**ERGIC3 (Endoplasmic reticulum-Golgi intermediate compartment protein 3), Bos taurus**

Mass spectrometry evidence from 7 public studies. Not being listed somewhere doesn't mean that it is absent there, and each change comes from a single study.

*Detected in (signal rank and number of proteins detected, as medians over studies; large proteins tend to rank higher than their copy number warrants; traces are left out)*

4-6 cell embryo | no. 800 of 1600 (1 study)
embryo | no. 890 of 1700 (1 study)
8-12 cell embryo | no. 1000 of 1600 (1 study)
granulosa cells | no. 2400 of 4100 (1 study)
testis | no. 2500 of 4400 (1 study)
anterior pituitary | no. 2500 of 3800 (1 study)
myoblasts | no. 3100 of 4800 (1 study)
kidney | no. 3300 of 5200 (1 study)